## Homo sapiens FAM213A, Redox-regulatory protein FAM213A

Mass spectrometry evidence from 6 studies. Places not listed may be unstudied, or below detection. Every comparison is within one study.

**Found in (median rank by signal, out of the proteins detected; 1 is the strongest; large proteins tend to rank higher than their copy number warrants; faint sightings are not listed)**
- brain microvascular endothelial cells [no. 380 of 4400 (2 studies, 310 to 460)]
- iris [no. 930 of 2800 (1 study)]
- gingiva [no. 770 of 1400 (1 study)]
- ReN-derived astrocytes [no. 1100 of 2300 (1 study)]
- NALM-6 cells [no. 2300 of 8100 (1 study)]

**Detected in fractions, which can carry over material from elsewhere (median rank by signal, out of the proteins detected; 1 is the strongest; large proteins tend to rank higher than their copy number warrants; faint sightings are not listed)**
- brain microvascular endothelial cells, extracellular vesicles [no. 410 of 2900 (1 study)]